## Phosphosite changes in human HFF-1 fibroblasts at 6 hours of monkeypox virus infection

HFF-1 primary human foreskin fibroblasts were infected with monkeypox virus at a multiplicity of three for 6 hours and compared with mock-infected cells harvested at the same time. Phosphopeptides were enriched on titanium dioxide and quantified by label-free mass spectrometry. Monkeypox virus is an orthopoxvirus that replicates in the cytoplasm and remodels host signalling and translation.

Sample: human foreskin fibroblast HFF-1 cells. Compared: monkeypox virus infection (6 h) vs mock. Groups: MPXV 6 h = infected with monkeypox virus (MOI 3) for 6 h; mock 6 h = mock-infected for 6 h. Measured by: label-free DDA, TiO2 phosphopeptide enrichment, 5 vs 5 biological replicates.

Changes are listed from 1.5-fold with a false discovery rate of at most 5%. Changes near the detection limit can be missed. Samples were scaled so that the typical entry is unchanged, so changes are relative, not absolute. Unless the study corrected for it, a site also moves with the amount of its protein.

Of 5156 phosphorylation sites tested, 1 was higher and none lower in “MPXV 6 h” than in “mock 6 h”.

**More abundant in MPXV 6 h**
Small ribosomal subunit protein uS5 (RPS2 T285) [P15880]: 36-fold, 5/5 agree.

At this early time a single site passes the test: T285 in the C-terminal tail of ribosomal protein uS5 (RPS2) rises strongly. This residue keeps rising at later stages of infection.